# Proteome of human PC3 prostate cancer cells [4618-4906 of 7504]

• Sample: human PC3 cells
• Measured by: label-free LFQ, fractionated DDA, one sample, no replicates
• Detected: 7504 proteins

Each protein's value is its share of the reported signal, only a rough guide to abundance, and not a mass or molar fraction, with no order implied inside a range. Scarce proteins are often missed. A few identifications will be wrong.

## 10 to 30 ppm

| gene name | protein id | name |
| --- | --- | --- |
| ACBD5 | Q5T8D3 | Acyl-CoA-binding domain-containing protein 5 |
| AGO3 | Q9H9G7 | Protein argonaute-3 |
| ANKRD40 | Q6AI12 | Ankyrin repeat domain-containing protein 40 |
| ARIH2 | O95376 | E3 ubiquitin-protein ligase ARIH2 |
| AURKA | O14965 | Aurora kinase A |
| BLOC1S3 | Q6QNY0 | Biogenesis of lysosome-related organelles complex 1 subunit 3 |
| BOD1 | Q96IK1 | Biorientation of chromosomes in cell division protein 1 |
| C1orf52 | Q8N6N3 | UPF0690 protein C1orf52 |
| CC2D1B | H7C1U3 | Coiled-coil and C2 domain-containing protein 1B |
| CCDC97 | Q96F63 | Coiled-coil domain-containing protein 97 |
| CD68 | P34810 | Macrosialin |
| CDIPT | O14735 | CDP-diacylglycerol--inositol 3-phosphatidyltransferase |
| CDK2AP1 | O14519 | Cyclin-dependent kinase 2-associated protein 1 |
| CDYL | Q9Y232 | Chromodomain Y-like protein |
| CGREF1 | Q99674 | Cell growth regulator with EF hand domain protein 1 |
| CHMP4C | Q96CF2 | Charged multivesicular body protein 4c |
| CLDN4 | O14493 | Claudin-4 |
| CNOT11 | Q9UKZ1 | CCR4-NOT transcription complex subunit 11 |
| COMMD1 | Q8N668 | COMM domain-containing protein 1 |
| CREB1 | P16220 | Cyclic AMP-responsive element-binding protein 1 |
| CRYAB | P02511 | Alpha-crystallin B chain |
| CTU1 | Q7Z7A3 | Cytoplasmic tRNA 2-thiolation protein 1 |
| CXorf38 | Q8TB03 | Uncharacterized protein CXorf38 |
| DDX49 | Q9Y6V7 | Probable ATP-dependent RNA helicase DDX49 |
| DECR2 | Q9NUI1 | Peroxisomal 2,4-dienoyl-CoA reductase [(3E)-enoyl-CoA-producing] |
| DOCK1 | Q14185 | Dedicator of cytokinesis protein 1 |
| DYSF | O75923 | Dysferlin |
| ETNK1 | Q9HBU6 | Ethanolamine kinase 1 |
| FAM241B | Q96D05 | Protein FAM241B |
| FBRSL1 | Q9HCM7 | Fibrosin-1-like protein |
| FBXO3 | Q9UK99 | F-box only protein 3 |
| G6PC3 | Q9BUM1 | Glucose-6-phosphatase 3 |
| GDF15 | Q99988 | Growth/differentiation factor 15 |
| GFM2 | Q969S9 | Ribosome-releasing factor 2, mitochondrial |
| GGA1 | Q9UJY5 | ADP-ribosylation factor-binding protein GGA1 |
| GIGYF1 | O75420 | GRB10-interacting GYF protein 1 |
| GINS1 | Q14691 | DNA replication complex GINS protein PSF1 |
| GMIP | Q9P107 | GEM-interacting protein |
| GNPDA2 | Q8TDQ7 | Glucosamine-6-phosphate deaminase 2 |
| GTF2H1 | P32780 | General transcription factor IIH subunit 1 |
| HABP4 | Q5JVS0 | Intracellular hyaluronan-binding protein 4 |
| HIRIP3 | Q9BW71 | HIRA-interacting protein 3 |
| HMGN2 | P05204 | Non-histone chromosomal protein HMG-17 |
| IFIT5 | Q13325 | Interferon-induced protein with tetratricopeptide repeats 5 |
| IMUP | Q9GZP8 | Immortalization up-regulated protein |
| KNSTRN | Q9Y448 | Small kinetochore-associated protein |
| LENG1 | Q96BZ8 | Leukocyte receptor cluster member 1 |
| LPIN3 | Q9BQK8 | Phosphatidate phosphatase LPIN3 |
| LRCH1 | Q9Y2L9 | Leucine-rich repeat and calponin homology domain-containing protein 1 |
| LRCH4 | O75427 | Leucine-rich repeat and calponin homology domain-containing protein 4 |
| MADD | Q8WXG6 | MAP kinase-activating death domain protein |
| MAGED4 | Q96JG8 | Melanoma-associated antigen D4 |
| MAPKAPK5 | Q8IW41 | MAP kinase-activated protein kinase 5 |
| MARK3 | P27448 | MAP/microtubule affinity-regulating kinase 3 |
| MED8 | Q96G25 | Mediator of RNA polymerase II transcription subunit 8 |
| MLST8 | Q9BVC4 | Target of rapamycin complex subunit LST8 |
| MRPL2 | Q5T653 | Large ribosomal subunit protein uL2m |
| NAA16 | Q6N069 | N-alpha-acetyltransferase 16, NatA auxiliary subunit |
| NFATC2IP | Q8NCF5 | NFATC2-interacting protein |
| NFIA | Q12857 | Nuclear factor 1 A-type |
| NHEJ1 | Q9H9Q4 | Non-homologous end-joining factor 1 |
| NMNAT1 | Q9HAN9 | Nicotinamide/nicotinic acid mononucleotide adenylyltransferase 1 |
| NR3C1 | P04150 | Glucocorticoid receptor |
| OCLN | Q16625 | Occludin |
| OPA3 | Q9H6K4 | Optic atrophy 3 protein |
| PCLAF | Q15004 | PCNA-associated factor |
| PIK3R2 | O00459 | Phosphatidylinositol 3-kinase regulatory subunit beta |
| PNKD | Q8N490 | Probable thioesterase PNKD |
| POLE4 | Q9NR33 | DNA polymerase epsilon subunit 4 |
| PPP1R16A | Q96I34 | Protein phosphatase 1 regulatory subunit 16A |
| PRUNE1 | Q86TP1 | Exopolyphosphatase PRUNE1 |
| RAB24 | Q969Q5 | Ras-related protein Rab-24 |
| RAB8B | Q92930 | Ras-related protein Rab-8B |
| RALGPS2 | Q86X27 | Ras-specific guanine nucleotide-releasing factor RalGPS2 |
| RAMAC | Q9BTL3 | RNA guanine-N7 methyltransferase activating subunit |
| RBM38 | Q9H0Z9 | RNA-binding protein 38 |
| RSBN1L | Q6PCB5 | Lysine-specific demethylase RSBN1L |
| RSRC1 | Q96IZ7 | Serine/Arginine-related protein 53 |
| RWDD4 | Q6NW29 | RWD domain-containing protein 4 |
| SBF1 | O95248 | Myotubularin-related protein 5 |
| SCAMP4 | Q969E2 | Secretory carrier-associated membrane protein 4 |
| SCAP | Q12770 | Sterol regulatory element-binding protein cleavage-activating protein |
| SDHAF2 | Q9NX18 | Succinate dehydrogenase assembly factor 2, mitochondrial |
| SFXN4 | Q6P4A7 | Sideroflexin-4 |
| SIRT2 | Q8IXJ6 | NAD-dependent protein deacetylase sirtuin-2 |
| SLC39A6 | Q13433 | Zinc transporter ZIP6 |
| SLC9A6 | A0A0D9SGH0 | Sodium/hydrogen exchanger |
| SMPDL3B | Q92485 | Acid sphingomyelinase-like phosphodiesterase 3b |
| SPDL1 | Q96EA4 | Protein Spindly |
| STYX | Q8WUJ0 | Serine/threonine/tyrosine-interacting protein |
| SUN2 | Q9UH99 | SUN domain-containing protein 2 |
| TANC1 | Q9C0D5 | Protein TANC1 |
| TGFBRAP1 | Q8WUH2 | Transforming growth factor-beta receptor-associated protein 1 |
| THNSL1 | Q8IYQ7 | Threonine synthase-like 1 |
| TPD52L1 | Q16890 | Tumor protein D53 |
| TRIM27 | P14373 | Zinc finger protein RFP |
| TRIQK | Q629K1 | Triple QxxK/R motif-containing protein |
| TRMT2A | Q8IZ69 | tRNA (uracil-5-)-methyltransferase homolog A |
| TSEN54 | Q7Z6J9 | tRNA-splicing endonuclease subunit Sen54 |
| UBE2G2 | P60604 | Ubiquitin-conjugating enzyme E2 G2 |
| URM1 | Q9BTM9 | Ubiquitin-related modifier 1 |
| USP32 | Q8NFA0 | Ubiquitin carboxyl-terminal hydrolase 32 |
| VPS13A | Q96RL7 | Intermembrane lipid transfer protein VPS13A |
| YIPF4 | Q9BSR8 | Protein YIPF4 |
| ZC2HC1A | Q96GY0 | Zinc finger C2HC domain-containing protein 1A |
| ZNF148 | Q9UQR1 | Zinc finger protein 148 |

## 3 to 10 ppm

| gene | accession | name |
| --- | --- | --- |
| AAGAB | Q6PD74 | Alpha- and gamma-adaptin-binding protein p34 |
| ABCB10 | Q9NRK6 | ATP-binding cassette sub-family B member 10, mitochondrial |
| ABCC3 | O15438 | ATP-binding cassette sub-family C member 3 |
| ADA | P00813 | Adenosine deaminase |
| AIFM2 | Q9BRQ8 | Ferroptosis suppressor protein 1 |
| ALG3 | Q92685 | Dol-P-Man:Man(5)GlcNAc(2)-PP-Dol alpha-1,3-mannosyltransferase |
| APOBEC3G | Q9HC16 | DNA dC->dU-editing enzyme APOBEC-3G |
| ARHGAP12 | Q8IWW6 | Rho GTPase-activating protein 12 |
| ARHGAP31 | Q2M1Z3 | Rho GTPase-activating protein 31 |
| ARHGEF5 | Q12774 | Rho guanine nucleotide exchange factor 5 |
| ARL8A | Q96BM9 | ADP-ribosylation factor-like protein 8A |
| B4DS79 | B4DS79 | cDNA FLJ56828, highly similar to Adapter-relatedprotein complex 1 beta-1 subunit |
| B4E2P4 | B4E2P4 | cDNA FLJ58474, highly similar to Xaa-Pro aminopeptidase 1 |
| B4GALT7 | Q9UBV7 | Beta-1,4-galactosyltransferase 7 |
| BCL2L12 | Q9HB09 | Bcl-2-like protein 12 |
| BCL7B | Q9BQE9 | B-cell CLL/lymphoma 7 protein family member B |
| BLOC1S4 | Q9NUP1 | Biogenesis of lysosome-related organelles complex 1 subunit 4 |
| BNIP3 | Q12983 | BCL2/adenovirus E1B 19 kDa protein-interacting protein 3 |
| BPGM | P07738 | Bisphosphoglycerate mutase |
| CACTIN | Q8WUQ7 | Splicing factor Cactin |
| CASC3 | O15234 | Protein CASC3 |
| CCDC134 | Q9H6E4 | Coiled-coil domain-containing protein 134 |
| CCDC59 | Q9P031 | Thyroid transcription factor 1-associated protein 26 |
| CCM2 | Q9BSQ5 | Cerebral cavernous malformations 2 protein |
| CDK5RAP1 | Q96SZ6 | Mitochondrial tRNA methylthiotransferase CDK5RAP1 |
| CEP43 | O95684 | Centrosomal protein 43 |
| CEP76 | Q8TAP6 | Centrosomal protein of 76 kDa |
| CFAP36 | Q96G28 | Cilia- and flagella-associated protein 36 |
| COL12A1 | Q99715 | Collagen alpha-1(XII) chain |
| COL13A1 | Q5TAT6 | Collagen alpha-1(XIII) chain |
| COMMD2 | Q86X83 | COMM domain-containing protein 2 |
| CRYBG2 | Q8N1P7 | Beta/gamma crystallin domain-containing protein 2 |
| CSNK1G3 | Q9Y6M4 | Casein kinase I isoform gamma-3 |
| DBR1 | Q9UK59 | Lariat debranching enzyme |
| DDHD2 | O94830 | Triacylglycerol hydrolase DDHD2 |
| DERL2 | Q9GZP9 | Derlin-2 |
| DHRS7B | Q6IAN0 | Dehydrogenase/reductase SDR family member 7B |
| DNAJB4 | Q9UDY4 | DnaJ homolog subfamily B member 4 |
| DNAJC16 | Q9Y2G8 | DnaJ homolog subfamily C member 16 |
| DNTTIP1 | Q9H147 | Deoxynucleotidyltransferase terminal-interacting protein 1 |
| DPP8 | Q6V1X1 | Dipeptidyl peptidase 8 |
| DSC2 | Q02487 | Desmocollin-2 |
| EFR3A | Q14156 | Protein EFR3 homolog A |
| EIF4EBP2 | Q13542 | Eukaryotic translation initiation factor 4E-binding protein 2 |
| EMC10 | Q5UCC4 | ER membrane protein complex subunit 10 |
| EPG5 | Q9HCE0 | Ectopic P granules protein 5 homolog |
| EPHB4 | P54760 | Ephrin type-B receptor 4 |
| EPN2 | I3L2B2 | Epsin 2 |
| ERCC4 | Q92889 | DNA repair endonuclease XPF |
| ERVK3-1 | B3KNS4 | Endogenous retrovirus group K3 member 1 |
| EYA3 | Q99504 | Protein phosphatase EYA3 |
| EZH2 | Q15910 | Histone-lysine N-methyltransferase EZH2 |
| FANCD2 | Q9BXW9 | Fanconi anemia group D2 protein |
| FCHO2 | Q0JRZ9 | F-BAR domain only protein 2 |
| FNDC3A | Q9Y2H6 | Fibronectin type-III domain-containing protein 3A |
| GALNS | P34059 | N-acetylgalactosamine-6-sulfatase |
| GALNT3 | Q14435 | Polypeptide N-acetylgalactosaminyltransferase 3 |
| GALNT4 | Q8N4A0 | Polypeptide N-acetylgalactosaminyltransferase 4 |
| GEMIN6 | Q8WXD5 | Gem-associated protein 6 |
| GNAI1 | P63096 | Guanine nucleotide-binding protein G(i) subunit alpha-1 |
| GTPBP6 | O43824 | Putative GTP-binding protein 6 |
| HAUS5 | O94927 | HAUS augmin-like complex subunit 5 |
| HEATR3 | Q7Z4Q2 | HEAT repeat-containing protein 3 |
| HIF1AN | Q9NWT6 | Hypoxia-inducible factor 1-alpha inhibitor |
| IFT74 | Q96LB3 | Intraflagellar transport protein 74 homolog |
| IGFBP6 | P24592 | Insulin-like growth factor-binding protein 6 |
| INTS2 | Q9H0H0 | Integrator complex subunit 2 |
| KIDINS220 | Q9ULH0 | Kinase D-interacting substrate of 220 kDa |
| KIFAP3 | Q92845 | Kinesin-associated protein 3 |
| KLF5 | Q13887 | Krueppel-like factor 5 |
| KLHL11 | Q9NVR0 | Kelch-like protein 11 |
| KLHL42 | Q9P2K6 | Kelch-like protein 42 |
| KRT16 | P08779 | Keratin, type I cytoskeletal 16 |
| LAMTOR4 | Q0VGL1 | Ragulator complex protein LAMTOR4 |
| LPCAT4 | Q643R3 | Lysophospholipid acyltransferase LPCAT4 |
| LPIN1 | Q14693 | Phosphatidate phosphatase LPIN1 |
| LYPLA1 | O75608 | Acyl-protein thioesterase 1 |
| MAFK | O60675 | Transcription factor MafK |
| MAK16 | Q9BXY0 | Protein MAK16 homolog |
| MAN1A2 | O60476 | Mannosyl-oligosaccharide 1,2-alpha-mannosidase IB |
| MAP3K7 | O43318 | Mitogen-activated protein kinase kinase kinase 7 |
| MAP4K2 | Q12851 | Mitogen-activated protein kinase kinase kinase kinase 2 |
| MAPK8 | B5BUB8 | Mitogen-activated protein kinase |
| MCOLN1 | Q9GZU1 | Mucolipin-1 |
| MED25 | Q71SY5 | Mediator of RNA polymerase II transcription subunit 25 |
| MGRN1 | O60291 | E3 ubiquitin-protein ligase MGRN1 |
| MIF4GD | A9UHW6 | MIF4G domain-containing protein |
| MOB2 | Q70IA6 | MOB kinase activator 2 |
| MON1B | Q7L1V2 | Vacuolar fusion protein MON1 homolog B |
| MRPL55 | Q7Z7F7 | Large ribosomal subunit protein mL55 |
| MRPS26 | Q9BYN8 | Small ribosomal subunit protein mS26 |
| MUC5B | Q9HC84 | Mucin-5B |
| MYEF2 | Q9P2K5 | Myelin expression factor 2 |
| NDUFB8 | O95169 | NADH dehydrogenase [ubiquinone] 1 beta subcomplex subunit 8, mitochondrial |
| NEU1 | Q99519 | Sialidase-1 |
| NFAT5 | O94916 | Nuclear factor of activated T-cells 5 |
| NFIB | O00712 | Nuclear factor 1 B-type |
| NFRKB | Q6P4R8 | Nuclear factor related to kappa-B-binding protein |
| NKAP | Q8N5F7 | NF-kappa-B-activating protein |
| NOA1 | Q8NC60 | Nitric oxide-associated protein 1 |
| NOTCH2 | Q04721 | Neurogenic locus notch homolog protein 2 |
| NSUN4 | Q96CB9 | 5-cytosine rRNA methyltransferase NSUN4 |
| OPTN | Q96CV9 | Optineurin |
| OSBPL6 | Q9BZF3 | Oxysterol-binding protein-related protein 6 |
| PCGF6 | Q9BYE7 | Polycomb group RING finger protein 6 |
| PDLIM2 | Q96JY6 | PDZ and LIM domain protein 2 |
| PHLDA2 | Q53GA4 | Pleckstrin homology-like domain family A member 2 |
| PHLDB1 | Q86UU1 | Pleckstrin homology-like domain family B member 1 |
| PHRF1 | Q9P1Y6 | PHD and RING finger domain-containing protein 1 |
| PIKFYVE | Q9Y2I7 | 1-phosphatidylinositol 3-phosphate 5-kinase |
| PISD | Q9UG56 | Phosphatidylserine decarboxylase proenzyme, mitochondrial |
| PITPNC1 | A0A0C4DGP0 | Cytoplasmic phosphatidylinositol transfer protein 1 |
| PLCD1 | P51178 | 1-phosphatidylinositol 4,5-bisphosphate phosphodiesterase delta-1 |
| POGLUT1 | Q8NBL1 | Protein O-glucosyltransferase 1 |
| PPIL2 | Q13356 | RING-type E3 ubiquitin-protein ligase PPIL2 |
| PRPF38B | Q5VTL8 | Pre-mRNA-splicing factor 38B |
| PRR11 | Q96HE9 | Proline-rich protein 11 |
| PTPRA | P18433 | Receptor-type tyrosine-protein phosphatase alpha |
| PTPRF | P10586 | Receptor-type tyrosine-protein phosphatase F |
| RAB22A | Q9UL26 | Ras-related protein Rab-22A |
| RAB43 | Q86YS6 | Ras-related protein Rab-43 |
| RABAC1 | Q9UI14 | Prenylated Rab acceptor protein 1 |
| RANBP10 | Q6VN20 | Ran-binding protein 10 |
| RAP1A | P62834 | Ras-related protein Rap-1A |
| RAPGEF6 | Q8TEU7 | Rap guanine nucleotide exchange factor 6 |
| RBIS | Q8N0T1 | Ribosomal biogenesis factor |
| RBMS1 | P29558 | RNA-binding motif, single-stranded-interacting protein 1 |
| REEP4 | Q9H6H4 | Receptor expression-enhancing protein 4 |
| REPIN1 | Q9BWE0 | DNA-binding protein REPIN1 |
| RETREG3 | Q86VR2 | Reticulophagy regulator 3 |
| RGL2 | O15211 | Ral guanine nucleotide dissociation stimulator-like 2 |
| RGPD3 | A6NKT7 | RanBP2-like and GRIP domain-containing protein 3 |
| RIOK2 | Q9BVS4 | Serine/threonine-protein kinase RIO2 |
| RNF149 | Q8NC42 | E3 ubiquitin-protein ligase RNF149 |
| RPP25L | Q8N5L8 | Ribonuclease P protein subunit p25-like protein |
| RRP36 | Q96EU6 | Ribosomal RNA processing protein 36 homolog |
| RSL24D1 | Q9UHA3 | Probable ribosome biogenesis protein RLP24 |
| RTL8C/RTL8A/RTL8B | A6ZKI3 | Retrotransposon Gag-like protein 8C |
| SARG | Q9BW04 | Specifically androgen-regulated gene protein |
| SLAIN2 | Q9P270 | SLAIN motif-containing protein 2 |
| SLC27A1 | Q6PCB7 | Long-chain fatty acid transport protein 1 |
| SMG5 | Q9UPR3 | Nonsense-mediated mRNA decay factor SMG5 |
| SMYD3 | Q9H7B4 | Histone-lysine N-methyltransferase SMYD3 |
| SNX21 | Q969T3 | Sorting nexin-21 |
| SPART | Q8N0X7 | Spartin |
| SPTLC3 | Q9NUV7 | Serine palmitoyltransferase 3 |
| STAT6 | P42226 | Signal transducer and activator of transcription 6 |
| STEEP1 | Q9H5V9 | STING ER exit protein |
| SYNPO | A7MD96 | SYNPO protein |
| TAF6L | Q9Y6J9 | TAF6-like RNA polymerase II p300/CBP-associated factor-associated factor 65 kDa subunit 6L |
| TAF7 | Q15545 | Transcription initiation factor TFIID subunit 7 |
| TARBP2 | Q15633 | RISC-loading complex subunit TARBP2 |
| TBL1X | O60907 | F-box-like/WD repeat-containing protein TBL1X |
| TCF25 | Q9BQ70 | Ribosome quality control complex subunit TCF25 |
| TEAD1 | P28347 | Transcriptional enhancer factor TEF-1 |
| TFCP2 | Q12800 | Alpha-globin transcription factor CP2 |
| TMEM120A | Q9BXJ8 | Transmembrane protein 120A |
| TMEM131 | Q92545 | Transmembrane protein 131 |
| TMEM63B | Q5T3F8 | Mechanosensitive cation channel TMEM63B |
| TNFRSF10B | O14763 | Tumor necrosis factor receptor superfamily member 10B |
| TOMM6 | Q96B49 | Mitochondrial import receptor subunit TOM6 homolog |
| TOR1B | O14657 | Torsin-1B |
| TRIM11 | Q96F44 | E3 ubiquitin-protein ligase TRIM11 |
| TRIM3 | O75382 | Tripartite motif-containing protein 3 |
| TRMT61B | Q9BVS5 | tRNA (adenine(58)-N(1))-methyltransferase, mitochondrial |
| TRMU | O75648 | Mitochondrial tRNA-specific 2-thiouridylase 1 |
| TSPAN15 | O95858 | Tetraspanin-15 |
| TTF2 | Q9UNY4 | Transcription termination factor 2 |
| TTL | Q8NG68 | Tubulin--tyrosine ligase |
| TUBAL3 | A6NHL2 | Tubulin alpha chain-like 3 |
| UBE2E3 | Q969T4 | Ubiquitin-conjugating enzyme E2 E3 |
| UBIAD1 | Q9Y5Z9 | UbiA prenyltransferase domain-containing protein 1 |
| UIMC1 | Q96RL1 | BRCA1-A complex subunit RAP80 |
| USE1 | Q9NZ43 | Vesicle transport protein USE1 |
| USP54 | Q70EL1 | Ubiquitin carboxyl-terminal hydrolase 54 |
| VMA21 | Q3ZAQ7 | Vacuolar ATPase assembly integral membrane protein VMA21 |
| VMA22 | Q96NT0 | Vacuolar ATPase assembly protein VMA22 |
| VPS37B | Q9H9H4 | Vacuolar protein sorting-associated protein 37B |
| WIPF2 | Q8TF74 | WAS/WASL-interacting protein family member 2 |
| YEATS4 | O95619 | YEATS domain-containing protein 4 |
| YTHDF1 | Q9BYJ9 | YTH domain-containing family protein 1 |
| ZFC3H1 | O60293 | Zinc finger C3H1 domain-containing protein |
| ZFP36L2 | P47974 | mRNA decay activator protein ZFP36L2 |